# Catenin delta 1 (CTNND1) in Bos taurus [E1BQ11]

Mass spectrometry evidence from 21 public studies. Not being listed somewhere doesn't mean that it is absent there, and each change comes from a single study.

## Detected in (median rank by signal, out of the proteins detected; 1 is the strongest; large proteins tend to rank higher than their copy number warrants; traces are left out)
- rumen epithelium [no. 150 of 3000 (1 study)]
- MDBK cells [no. 220 of 3100 (1 study)]
- 4-6 cell embryo [no. 170 of 1600 (1 study)]
- embryo [no. 180 of 1700 (1 study)]
- MDBK cells (Bos taurus with Caprine alphaherpesvirus 1) [no. 240 of 3100 (1 study)]
- arcuate nucleus [no. 350 of 4300 (1 study)]
- 8-12 cell embryo [no. 240 of 1600 (1 study)]
- blastocyst [no. 310 of 2200 (2 studies, 120 to 500)]
- endometrial epithelial cells [no. 350 of 1700 (1 study)]
- granulosa cells [no. 620 of 4100 (1 study)]
- anterior pituitary [no. 620 of 3800 (1 study)]
- kidney [no. 830 of 5200 (1 study)]
- testis [no. 900 of 4400 (1 study)]
- myoblasts [no. 1100 of 4800 (1 study)]
- oocytes [no. 550 of 840 (1 study)]
- corpus luteum [no. 1200 of 1700 (1 study)]
- cumulus cells [no. 1400 of 2100 (1 study)]
- submandibular gland [no. 1800 of 3100 (1 study)]

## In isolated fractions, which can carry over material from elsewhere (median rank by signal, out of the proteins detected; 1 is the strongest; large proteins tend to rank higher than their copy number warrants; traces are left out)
- uterine fluid, extracellular vesicles [no. 210 of 1600 (2 studies, 180 to 250)]
- lens cortex, insoluble fraction [no. 260 of 1200 (1 study)]
- rod outer segments, membranes [no. 600 of 2900 (1 study)]

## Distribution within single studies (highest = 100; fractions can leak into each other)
- endometrium decellularized extracellular matrix 100, oviduct decellularized extracellular matrix 84, ovarian cortex decellularized extracellular matrix 53, ovarian medulla decellularized extracellular matrix 37

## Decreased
- corpus luteum of German Fleckvieh dairy cows | estrous cycle day 8-12 vs day 5-7 | 2.1-fold (n=8)

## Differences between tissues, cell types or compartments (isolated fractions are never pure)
- insoluble fraction of lens cortex fiber cells from bovine lenses | outer cortex region 1 vs outer cortex region 2 | 1.5-fold lower (n=4)